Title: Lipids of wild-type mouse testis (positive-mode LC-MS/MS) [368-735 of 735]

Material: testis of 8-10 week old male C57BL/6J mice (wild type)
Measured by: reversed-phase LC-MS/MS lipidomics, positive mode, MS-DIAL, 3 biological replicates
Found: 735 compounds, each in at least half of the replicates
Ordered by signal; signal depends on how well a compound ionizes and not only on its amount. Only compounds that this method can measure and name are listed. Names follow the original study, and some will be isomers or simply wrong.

PE P-18:1/22:5; PE O-40:4; SM 33:1;O2; TG 12:0_17:1_18:2; PE O-36:5; SM 18:1;O2/30:6; TG 15:0_16:0_22:6; TG 10:0_12:0_16:0; TG 22:5_22:6_22:6; PE 38:3; TG 15:0_18:2_18:4; TG 18:1_21:1_18:2; TG 17:1_18:2_24:5; CE 14:0; TG O-18:2_22:4_22:4; DG 18:0_18:1; CE 26:4; PE O-40:5; TG 10:0_14:0_16:0; LPC 18:2; CL 36:3_36:3; DG 18:1_18:1; Cer 18:1;O2/24:0; PC 44:5; PS 42:7; CL 36:4_36:4; DG 16:0_20:4; CAR 16:1; SM 18:1;O2/28:4.
CAR 20:4; PE P-18:0/22:5; PE 36:5; CASE 22:6; PE P-18:1/18:1; TG 16:1_18:2_16:4; TG 19:0_18:1_20:1; TG O-16:0_18:1_18:1; PC 40:3; CE 16:2; LPC 22:5; PC 31:0; PC 48:9; TG 14:0_18:2_22:6; TG 18:1_20:1_22:1; PC 16:1_18:2; PE 16:0_20:3; PC 34:0; TG 18:0_17:1_18:1; TG 18:0_20:0_18:1; TG 15:0_16:0_16:1; TG 18:0_18:1_22:1; TG 15:0_16:0_16:0; PC O-34:3; TG 10:0_16:0_18:1; TG 20:4_20:4_22:5; TG 16:0_22:5_28:5; TG 20:1_18:2_22:5; TG 20:4_22:6_22:6.
PC 42:4; TG 18:1_22:1_22:6; Cer 18:1;O2/22:0; TG 16:1_18:3_22:6; TG 16:0_16:0_30:5; PI 36:3; PC 42:8; PS 36:2; CE 30:5; PC 18:0_18:0; TG O-18:2_20:2_20:2; TG O-18:1_20:2_20:2; PS 42:6; TG O-16:1_18:1_18:1; PE 34:1; PC 46:9; CAR 20:1; TG O-16:0_22:3_22:3; PC 32:2; TG 18:0_19:0_18:1; CL 36:3_36:4; Cer 18:1;O2/32:5; PC 44:11; CASE 18:1; PE P-16:0/22:3; SM 35:1;O2; PI 32:1; TG 14:0_22:5_22:6; SM 18:1;O2/23:0.
TG 9:0_16:0_18:2; PC O-38:3; PC 35:2; TG 20:3_22:6_22:6; TG 22:6_22:6_22:6; CE 26:6; PI 37:4; TG 20:3_22:5_22:6; PC 36:6; DG 18:0_18:0; TG 16:0_22:2_24:4; SM 40:2;O2; Cer 18:1;O2/28:5; TG O-20:1_16:0_20:3; SM 41:1;O2; PC O-42:6; TG O-18:1_18:1_20:4; CAR 22:5; TG O-14:0_18:1_18:1; PE 16:0_16:0; TG O-16:0_20:3_20:3; LPE 20:4; TG 16:0_22:0_18:1; Cer 18:1;O2/28:4; TG O-18:0_16:0_16:0; PE P-14:0_18:1; PS 36:4; TG 17:1_18:2_18:2; PI 30:0.
TG O-16:0_18:0_18:1; TG 18:2_18:2_16:4; PS 18:1_22:6; TG 9:0_18:1_18:2; SHexCer 18:1;O2/16:0; PC 41:6; PC O-39:7; PS 38:5; HexCer 18:1;O2/24:0; PC 39:6; SM 36:0;O2; LPC 20:3; DG 16:0_20:2; SM 18:1;O2/28:5; PC 42:2; PC 43:9; PC O-42:7; CL 36:2_36:2; TG 15:1_18:1_16:3; TG 12:0_14:0_16:0; CL 36:3_38:4; DG O-16:0/22:6; Cer 18:1;O2/23:0; PC 20:0; LPC 22:6; CAR 22:6; TG 17:0_22:6_22:6; TG 19:1_22:1_18:2; BMP 20:4_22:5.
DG 16:1_18:2; DG 16:0_30:5; TG O-16:0_22:4_22:4; PE P-18:0/18:1; PE P-16:0/20:1; DG O-18:0_16:0; TG 10:0_18:2_18:3; CE 18:3; TG O-18:1_20:3_20:3; CAR 20:2; PE 18:0_20:3; Cer 18:1;O2/30:6; CE 20:0; SM 36:4;O3; PI 36:1; PE P-18:0/24:5; PC O-50:5; PS 38:4; PE P-18:1/24:5; TG 16:0_20:2_24:4; CL 32:0_34:0; PC O-36:1; DG 18:0_22:5; PS 40:4; PG 36:4; TG O-16:0_16:0_16:1; DG 18:1_22:5; TG 18:1_20:1_24:5; TG O-18:0_18:1_18:2.
PC O-36:3; TG 11:0_18:1_18:3; SM 40:3;O3; PC 50:9; CL 36:4_38:5; TG O-18:0_18:0_22:4; TG O-18:0_18:1_22:4; PE 32:1; CL 36:3_38:5; NAE 17:1; TG O-22:3_18:2_18:2; TG O-16:0_14:0_18:1; LPE 22:6; TG 16:1_16:1_17:1; SM 36:2;O2; PC 46:8; DG 16:0_16:1; PE P-16:0/18:2; PE 20:0; HBMP 16:0/16:0-16:0; Cer 18:1;O2/32:6; PC O-33:1; PI 39:6; PC 38:1; TG 16:0_21:0_18:1; CAR 12:0; TG O-18:0_20:2_22:5; CE 30:6; TG O-16:1_22:3_22:3.
CE 17:1; DG O-18:1_16:0; PE 42:5; PE O-42:10; TG 15:1_18:1_18:5; BMP 18:1_22:6; DG 16:0_20:3; PS 38:6; NAE 16:0; MGDG O-16:0_14:0; PE O-34:2; PI 35:3; CAR 20:3; CL 32:0_34:1; PI 34:2; PE 48:12; PI 36:5; CE 26:1; CASE 22:5; DG 18:0_20:2; TG O-20:3_20:1_20:2; PS 46:10; PE O-36:4; PE P-18:0/20:3; PE P-18:0/18:2; PC 48:10; PC 48:6; BMP 20:4_22:6; DG O-16:0/22:5.
CE 26:2; PS 40:6; PE P-16:0/16:0; TG O-14:0_16:0_16:0; PI 36:2; PE 18:0_24:5; CAR 10:0; CL 36:2_36:3; PS 42:4; PC 18:0_24:5; PC O-32:2; TG O-22:4_18:0_18:0; PI 38:3; PE P-18:2/22:6; CE 28:4; TG 15:0_18:2_16:4; CL 32:0_38:6; DG 16:0_24:5; PC 40:10; PC O-42:5; PC O-42:9; PS 42:9; BMP 18:2_22:6; DG 16:0_24:4; PS 40:8; PC 44:7; PC 52:10; PS 44:10; CAR 20:5.
PC 40:1; PE 36:1; HexCer 18:1;O2/22:0; PC 46:11; DG O-16:0_24:5; PE P-18:0/24:4; TG 16:0_18:1_30:6; CASE 20:1; PC O-35:1; DG 18:2_20:2; PE P-18:1/24:4; DG 14:0_16:0; TG 16:0_18:0_24:1; TG O-18:0_18:1_18:1; PE P-14:1_22:2; PE P-16:0/20:3; LPE O-18:1; CASE 16:0; PS 22:5_22:5; PG 14:0_16:0; LPE 20:3; HexCer 18:1;O2/24:1; PE O-34:0; LPC 28:0; DG 16:0_26:5; PI 40:7; LPC 17:0; PS 16:0_18:2; PC 46:6.
PE 48:13; PS 42:10; CAR 14:1; DG O-16:0_24:4; PC 37:3; PC O-37:1; DG O-16:1/22:6; PC O-39:5; PE 37:0; PE O-38:1; DG 18:2_22:6; Cer 18:1;O2/18:0; PS 32:0; SM 39:1;O2; PI 37:3; PC 37:2; LPE O-18:2; PC 50:10; PC 45:5; CASE 18:0; CASE 20:2; CL 38:4_38:5; CL 34:3_36:3; PE 34:4; PC 20:2_20:2; SM 42:4;O2; CE 14:1; CE 22:0; TG O-20:2_16:0_20:1.
PE 42:4; DG 18:1_20:2; DG 16:0_18:3; DG 20:1_18:2; PS 32:1; DG 22:5_24:5; CE 26:3; CE 15:0; LPC 16:1; CASE 22:3; SM 43:1;O3; PC 49:9; PC 41:7; PI 40:4; TG 24:5_22:6_22:6; PE 25:2; CL 34:3_36:4; DG 18:0_20:3; TG 9:0_14:0_18:0; PC 42:7; Cer 18:1;O2/24:2; PE P-14:0/20:4; LPE 20:2; TG O-18:1_18:0_18:0; PC 40:2; CE 24:0; PS 44:8; PE 34:2; CASE 22:1.
PE P-16:0/24:3; PC O-42:8; PC 44:6; LPC 20:1; PE O-42:5; PC 43:6; PE 38:1; CASE 22:2; BRSE 18:2; PS 22:6_22:6; CL 32:0_34:2; LPE 18:2; LPC 20:2; PC O-30:7; PI 38:2; DG 18:2_22:5; LPC 24:5; PC O-43:6; PS 48:9; PS 48:10.